== CORO1A Coronin in Sus scrofa ==

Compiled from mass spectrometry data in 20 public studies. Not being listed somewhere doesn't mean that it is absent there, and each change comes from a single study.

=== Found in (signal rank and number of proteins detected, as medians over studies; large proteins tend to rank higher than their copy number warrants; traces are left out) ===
peripheral blood mononuclear cells	rank 13 of 2800 (1 study)
airway leukocytes	rank 54 of 2400 (1 study)
lung	rank 100 of 4600 (1 study)
jejunum	rank 100 of 3500 (1 study)
ileum	rank 170 of 3300 (1 study)
proximal colon	rank 240 of 3500 (1 study)
lung lower lobe	rank 270 of 3200 (1 study)
lung upper lobe	rank 290 of 2900 (1 study)
cecum	rank 320 of 3500 (1 study)
lung	rank 450 of 4200 (2 studies, 410 to 500)
stomach fundus	rank 420 of 2400 (1 study)
jejunum	rank 350 of 1300 (1 study)
jejunum (Sus scrofa domesticus with Porcine epidemic diarrhea virus)	rank 380 of 1300 (1 study)
caudate nucleus	rank 800 of 5100 (1 study)
endometrium	rank 890 of 5100 (1 study)
distal colon	rank 740 of 3200 (1 study)
blood plasma	rank 440 of 1000 (1 study)
duodenum	rank 820 of 3500 (1 study)
artery	rank 640 of 2100 (1 study)
cerebral cortex	rank 1100 of 4600 (1 study)
pituitary gland	rank 1700 of 6400 (1 study)
stomach pylorus	rank 1400 of 3000 (1 study)
breast	rank 1200 of 2200 (1 study)
kidney	rank 1500 of 3300 (1 study)
granulosa cells	rank 1700 of 3700 (2 studies, 1100 to 2400)
liver	rank 2200 of 5600 (1 study)
heart left ventricle	rank 1800 of 3500 (1 study)
longissimus dorsi muscle	rank 3100 of 5100 (1 study)

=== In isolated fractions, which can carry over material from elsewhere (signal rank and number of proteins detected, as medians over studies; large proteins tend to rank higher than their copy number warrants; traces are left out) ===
breast, decellularized extracellular matrix	rank 77 of 1300 (1 study)
artery, decellularized extracellular matrix	rank 720 of 2400 (1 study)

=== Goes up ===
abdominal sepsis with early APRV vs sham laparotomy — blood plasma of female Yorkshire pigs depleted of abundant proteins, 36 h into the experiment — 2.5x (n=4)
Duchenne muscular dystrophy model (DMD exon 52 deletion) vs wild type — skeletal muscle (tibialis cranialis) of 3.5-month-old pigs — 4x (n=3)

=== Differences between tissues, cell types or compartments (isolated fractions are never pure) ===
jejunum vs proximal colon — gastrointestinal mucus of adult pig — 1.3x higher (n=3)